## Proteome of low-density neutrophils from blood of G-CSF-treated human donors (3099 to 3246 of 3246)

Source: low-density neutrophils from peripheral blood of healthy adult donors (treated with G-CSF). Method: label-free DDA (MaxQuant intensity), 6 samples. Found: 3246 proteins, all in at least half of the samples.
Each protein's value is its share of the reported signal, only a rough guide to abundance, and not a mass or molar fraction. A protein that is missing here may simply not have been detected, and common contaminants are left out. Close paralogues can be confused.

SCRN1 (Secernin-1): 3.2 ppm, detected in 4 of 6; QKI (KH domain-containing RNA-binding protein QKI): 3.2 ppm, detected in 4 of 6; IRGQ (Immunity-related GTPase family Q protein): 3.2 ppm, detected in 3 of 6; VIRMA (Protein virilizer homolog): 3.1 ppm, detected in 5 of 6; ZC3H13 (Zinc finger CCCH domain-containing protein 13): 3.1 ppm, detected in 3 of 6; DIS3L2 (DIS3-like exonuclease 2): 3.1 ppm, detected in 5 of 6; PTPN9 (Tyrosine-protein phosphatase non-receptor type 9): 3.1 ppm, detected in 4 of 6; EMC7 (Endoplasmic reticulum membrane protein complex subunit 7): 3.1 ppm, detected in 5 of 6.
PITHD1 (PITH domain-containing protein 1): 3 ppm, detected in 4 of 6; NADK2 (NAD kinase 2, mitochondrial): 3 ppm, detected in 4 of 6; FCGRT (IgG receptor FcRn large subunit p51): 3 ppm; AVL9 (Late secretory pathway protein AVL9 homolog): 3 ppm, detected in 3 of 6; HDDC2 (5'-deoxynucleotidase HDDC2): 3 ppm, detected in 4 of 6; BYSL (Bystin): 2.9 ppm; SPAST (Spastin): 2.9 ppm, detected in 3 of 6; TNIP2 (TNFAIP3-interacting protein 2): 2.9 ppm, detected in 3 of 6.
WDR36 (WD repeat-containing protein 36): 2.9 ppm, detected in 4 of 6; ARFRP1 (ADP-ribosylation factor-related protein 1): 2.9 ppm, detected in 3 of 6; SUGP1 (SURP and G-patch domain-containing protein 1): 2.9 ppm, detected in 4 of 6; ARHGAP18 (Rho GTPase-activating protein 18): 2.8 ppm, detected in 3 of 6; CD74 (HLA class II histocompatibility antigen gamma chain): 2.8 ppm, detected in 4 of 6; CHMP5 (Charged multivesicular body protein 5): 2.8 ppm; TXNIP (Thioredoxin-interacting protein): 2.8 ppm, detected in 3 of 6; METTL9 (Protein-L-histidine N-pros-methyltransferase): 2.8 ppm, detected in 3 of 6.
RBBP9 (Serine hydrolase RBBP9): 2.8 ppm, detected in 3 of 6; OPLAH (5-oxoprolinase): 2.8 ppm, detected in 3 of 6; FCGR2A (Low affinity immunoglobulin gamma Fc region receptor II-a): 2.8 ppm, detected in 5 of 6; NECAP2 (Adaptin ear-binding coat-associated protein 2): 2.8 ppm, detected in 5 of 6; AARS2 (Alanine--tRNA ligase, mitochondrial): 2.7 ppm, detected in 4 of 6; CD33 (Myeloid cell surface antigen CD33): 2.7 ppm, detected in 3 of 6; TAOK1 (Serine/threonine-protein kinase TAO1): 2.7 ppm, detected in 3 of 6; KMT2D (Histone-lysine N-methyltransferase 2D): 2.7 ppm, detected in 5 of 6.
MBD1 (Methyl-CpG-binding domain protein 1): 2.6 ppm, detected in 3 of 6; RASSF5 (Ras association domain-containing protein 5): 2.6 ppm, detected in 3 of 6; ITPRID2 (Protein ITPRID2): 2.6 ppm, detected in 5 of 6; SCAF11 (Protein SCAF11): 2.6 ppm, detected in 4 of 6; RNF214 (RING finger protein 214): 2.6 ppm, detected in 4 of 6; PIK3CG (Phosphatidylinositol 4,5-bisphosphate 3-kinase catalytic subunit gamma isoform): 2.6 ppm, detected in 3 of 6; IPCEF1 (Interactor protein for cytohesin exchange factors 1): 2.6 ppm, detected in 4 of 6; GSTM3 (Glutathione S-transferase Mu 3): 2.6 ppm, detected in 3 of 6.
NDOR1 (NADPH-dependent diflavin oxidoreductase 1): 2.6 ppm, detected in 4 of 6; WDFY3 (WD repeat and FYVE domain-containing protein 3): 2.5 ppm, detected in 4 of 6; DCUN1D5 (DCN1-like protein 5): 2.5 ppm; PSME4 (Proteasome activator complex subunit 4): 2.5 ppm, detected in 3 of 6; NSD3 (Histone-lysine N-methyltransferase NSD3): 2.5 ppm, detected in 4 of 6; BRAF/RAF1 (Serine/threonine-protein kinase B-raf): 2.5 ppm, detected in 3 of 6; MAP4K4 (Mitogen-activated protein kinase kinase kinase kinase 4): 2.5 ppm, detected in 4 of 6; XPO4 (Exportin-4): 2.4 ppm, detected in 5 of 6.
RAB33B (Ras-related protein Rab-33B): 2.4 ppm, detected in 4 of 6; PAXBP1 (PAX3- and PAX7-binding protein 1): 2.4 ppm, detected in 4 of 6; MAP3K5 (Mitogen-activated protein kinase kinase kinase 5): 2.4 ppm, detected in 3 of 6; BORCS6 (BLOC-1-related complex subunit 6): 2.4 ppm, detected in 4 of 6; GZMH (Granzyme H): 2.4 ppm, detected in 3 of 6; ABHD17B (Alpha/beta hydrolase domain-containing protein 17B): 2.4 ppm, detected in 3 of 6; CAPN2 (Calpain-2 catalytic subunit): 2.4 ppm, detected in 4 of 6; GAA (Lysosomal alpha-glucosidase): 2.4 ppm, detected in 3 of 6.
ATM (Serine-protein kinase ATM): 2.3 ppm, detected in 3 of 6; GIMAP4 (GTPase IMAP family member 4): 2.3 ppm, detected in 5 of 6; APOA1 (Apolipoprotein A-I): 2.3 ppm, detected in 4 of 6; TECPR2 (Tectonin beta-propeller repeat-containing protein 2): 2.3 ppm, detected in 5 of 6; CDIPT (CDP-diacylglycerol--inositol 3-phosphatidyltransferase): 2.3 ppm, detected in 4 of 6; OSBPL2 (Oxysterol-binding protein-related protein 2): 2.2 ppm, detected in 5 of 6; THUMPD1 (THUMP domain-containing protein 1): 2.2 ppm, detected in 3 of 6; EIF2B3 (Translation initiation factor eIF2B subunit gamma): 2.2 ppm, detected in 3 of 6.
AGPAT2 (1-acyl-sn-glycerol-3-phosphate acyltransferase beta): 2.2 ppm, detected in 3 of 6; MX2 (Interferon-induced GTP-binding protein Mx2): 2.2 ppm, detected in 5 of 6; PRKD2 (Serine/threonine-protein kinase D2): 2.2 ppm, detected in 3 of 6; POLDIP3 (Polymerase delta-interacting protein 3): 2.2 ppm; RHOT2 (Mitochondrial Rho GTPase 2): 2.2 ppm, detected in 4 of 6; MARK3 (MAP/microtubule affinity-regulating kinase 3): 2.2 ppm, detected in 4 of 6; TACC1 (Transforming acidic coiled-coil-containing protein 1): 2.2 ppm, detected in 3 of 6; TRIM33 (E3 ubiquitin-protein ligase TRIM33): 2.1 ppm, detected in 3 of 6.
EMILIN2 (EMILIN-2): 2.1 ppm, detected in 4 of 6; TRIM38 (E3 ubiquitin-protein ligase TRIM38): 2.1 ppm, detected in 5 of 6; LXN (Latexin): 2.1 ppm, detected in 4 of 6; TOMM34 (Mitochondrial import receptor subunit TOM34): 2.1 ppm, detected in 3 of 6; ADNP (Activity-dependent neuroprotector homeobox protein): 2 ppm, detected in 3 of 6; DCTN6 (Dynactin subunit 6): 2 ppm, detected in 3 of 6; EHD4 (EH domain-containing protein 4): 2 ppm, detected in 4 of 6; CRACR2A (EF-hand calcium-binding domain-containing protein 4B): 2 ppm, detected in 4 of 6.
NOL9 (Polynucleotide 5'-hydroxyl-kinase NOL9): 1.9 ppm, detected in 3 of 6; CXCR2 (C-X-C chemokine receptor type 2): 1.9 ppm, detected in 5 of 6; VSIR (V-type immunoglobulin domain-containing suppressor of T-cell activation): 1.9 ppm, detected in 3 of 6; CYLD (Ubiquitin carboxyl-terminal hydrolase CYLD): 1.8 ppm, detected in 5 of 6; AAMP (Angio-associated migratory cell protein): 1.8 ppm, detected in 3 of 6; USP25 (Ubiquitin carboxyl-terminal hydrolase 25): 1.8 ppm, detected in 3 of 6; CHUK (Inhibitor of nuclear factor kappa-B kinase subunit alpha): 1.8 ppm, detected in 3 of 6; CDS2 (Phosphatidate cytidylyltransferase 2): 1.8 ppm, detected in 4 of 6.
TRIOBP (TRIO and F-actin-binding protein): 1.8 ppm, detected in 3 of 6; MROH1 (Maestro heat-like repeat-containing protein family member 1): 1.8 ppm, detected in 3 of 6; TBC1D1 (TBC1 domain family member 1): 1.8 ppm, detected in 5 of 6; TLR1 (Toll-like receptor 1): 1.8 ppm, detected in 3 of 6; LRSAM1 (E3 ubiquitin-protein ligase LRSAM1): 1.7 ppm, detected in 4 of 6; PLCL2 (Inactive phospholipase C-like protein 2): 1.7 ppm, detected in 4 of 6; JAML (Junctional adhesion molecule-like): 1.7 ppm, detected in 3 of 6; IFIT3 (Interferon-induced protein with tetratricopeptide repeats 3): 1.7 ppm, detected in 3 of 6.
PPM1H (Protein phosphatase 1H): 1.7 ppm, detected in 4 of 6; ADAM9 (Disintegrin and metalloproteinase domain-containing protein 9): 1.7 ppm, detected in 5 of 6; SLCO4C1 (Solute carrier organic anion transporter family member 4C1): 1.7 ppm, detected in 3 of 6; SPNS3 (Protein spinster homolog 3): 1.6 ppm; MTARC1 (Mitochondrial amidoxime-reducing component 1): 1.6 ppm, detected in 3 of 6; REL (Proto-oncogene c-Rel): 1.6 ppm, detected in 3 of 6; SSH3 (Protein phosphatase Slingshot homolog 3): 1.6 ppm, detected in 3 of 6; DOK2 (Docking protein 2): 1.6 ppm, detected in 4 of 6.
WDR43 (WD repeat-containing protein 43): 1.5 ppm, detected in 3 of 6; ASMTL (Probable bifunctional dTTP/UTP pyrophosphatase/methyltransferase protein): 1.5 ppm, detected in 3 of 6; RIGI (Antiviral innate immune response receptor RIG-I): 1.5 ppm, detected in 3 of 6; PPP1R12C (Protein phosphatase 1 regulatory subunit 12C): 1.5 ppm, detected in 4 of 6; SYNJ2 (Synaptojanin-2): 1.5 ppm, detected in 3 of 6; PTPRCAP (Protein tyrosine phosphatase receptor type C-associated protein): 1.4 ppm, detected in 3 of 6; RGS3 (Regulator of G-protein signaling 3): 1.4 ppm, detected in 4 of 6; SELENOO (Protein adenylyltransferase SelO, mitochondrial): 1.4 ppm, detected in 3 of 6.
HAUS5 (HAUS augmin-like complex subunit 5): 1.4 ppm, detected in 3 of 6; NELFE (Negative elongation factor E): 1.4 ppm, detected in 3 of 6; CLEC4D (C-type lectin domain family 4 member D): 1.3 ppm, detected in 3 of 6; ACOT11 (Acyl-coenzyme A thioesterase 11): 1.3 ppm, detected in 3 of 6; CNPY4 (Protein canopy homolog 4): 1.3 ppm, detected in 3 of 6; UNC93B1 (Protein unc-93 homolog B1): 1.3 ppm, detected in 3 of 6; SCRN2 (Secernin-2): 1.3 ppm, detected in 3 of 6; ITSN2 (Intersectin-2): 1.3 ppm, detected in 3 of 6.
ARSA (Arylsulfatase A): 1.3 ppm, detected in 3 of 6; TNRC6B (Trinucleotide repeat-containing gene 6B protein): 1.2 ppm, detected in 5 of 6; RDX (Radixin): 1.2 ppm, detected in 3 of 6; SLC12A6 (Solute carrier family 12 member 6): 1.2 ppm, detected in 3 of 6; UTP6 (U3 small nucleolar RNA-associated protein 6 homolog): 1.2 ppm, detected in 4 of 6; CLEC3B (Tetranectin): 1.1 ppm, detected in 3 of 6; SAP30BP (SAP30-binding protein): 1.1 ppm, detected in 3 of 6; BACH1 (Transcription regulator protein BACH1): 1.1 ppm, detected in 3 of 6.
RASA1 (Ras GTPase-activating protein 1): 1.1 ppm, detected in 3 of 6; LRRC25 (Leucine-rich repeat-containing protein 25): 1 ppm, detected in 3 of 6; RNF13 (E3 ubiquitin-protein ligase RNF13): 0.99 ppm, detected in 3 of 6; RRP8 (Ribosomal RNA-processing protein 8): 0.94 ppm, detected in 4 of 6; NHSL2 (NHS-like protein 2): 0.86 ppm, detected in 3 of 6; OAS3 (2'-5'-oligoadenylate synthase 3): 0.84 ppm, detected in 3 of 6; ARPP19 (cAMP-regulated phosphoprotein 19): 0.78 ppm, detected in 4 of 6; FGL2 (Fibroleukin): 0.73 ppm, detected in 3 of 6.
PLAU (Urokinase-type plasminogen activator): 0.73 ppm, detected in 3 of 6; SBF1 (Myotubularin-related protein 5): 0.72 ppm, detected in 3 of 6; FGFR1OP2 (FGFR1 oncogene partner 2): 0.72 ppm, detected in 3 of 6; CCDC91 (Coiled-coil domain-containing protein 91): 0.68 ppm, detected in 3 of 6; NAA16 (N-alpha-acetyltransferase 16, NatA auxiliary subunit): 0.68 ppm, detected in 3 of 6; LGALSL (Galectin-related protein): 0.64 ppm, detected in 5 of 6; RETREG2 (Reticulophagy regulator 2): 0.61 ppm, detected in 5 of 6; PCDH15 (Protocadherin-15): 0.57 ppm, detected in 3 of 6.
RRM2B (Ribonucleoside-diphosphate reductase subunit M2 B): 0.5 ppm, detected in 4 of 6; PRF1 (Perforin-1): 0.46 ppm, detected in 3 of 6; TNFRSF1B (Tumor necrosis factor receptor superfamily member 1B): 0.34 ppm, detected in 4 of 6; ABAT (4-aminobutyrate aminotransferase, mitochondrial): 0.18 ppm, detected in 4 of 6.